Phosphatidylcholine species in human foreskin fibroblasts 4 hours after cytomegalovirus infection

Confluent, serum-starved human foreskin fibroblasts were infected with human cytomegalovirus (HCMV) strain TB40/E, which carries a GFP reporter, at 3 infectious units per cell. Lipids were extracted 4 hours later and phosphatidylcholine (PC) species were measured by reversed-phase LC-MS/MS. At this point the virus has only just entered the cells and is beginning to express its immediate-early genes. PC species are written as total carbons:total double bonds across the two fatty acyl tails.

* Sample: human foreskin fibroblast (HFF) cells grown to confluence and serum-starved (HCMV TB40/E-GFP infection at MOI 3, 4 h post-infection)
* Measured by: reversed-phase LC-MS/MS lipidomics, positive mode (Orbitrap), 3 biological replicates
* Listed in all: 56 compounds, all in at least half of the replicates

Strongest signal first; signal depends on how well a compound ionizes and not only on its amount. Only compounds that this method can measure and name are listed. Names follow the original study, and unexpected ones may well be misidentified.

PC 34:1; PC 32:1; PC 36:2; PC 32:0; PC 34:2; PC 36:1; PC 30:0; PC 38:5; PC 36:3.
PC 36:4; PC 38:4; PC 32:2; PC 38:3; PC 38:6; PC 34:0; PC 34:3; PC 30:1; PC 38:2.
PC 36:5; PC 40:7; PC 40:6; PC 40:5; PC 40:4; PC 34:4; PC 40:3; PC 36:6; PC 38:1.
PC 42:6; PC 40:2; PC 42:10; PC 42:5; PC 42:7; PC 42:4; PC 40:8; PC 30:2; PC 42:9.
PC 42:2; PC 42:3; PC 40:1; PC 44:6; PC 44:5; PC 42:1; PC 44:2; PC 44:3; PC 44:4.
PC 46:6; PC 46:5; PC 46:7; PC 44:1; PC 40:0; PC 46:4; PC 42:0; PC 48:7; PC 48:6.
PC 46:3; PC 50:7.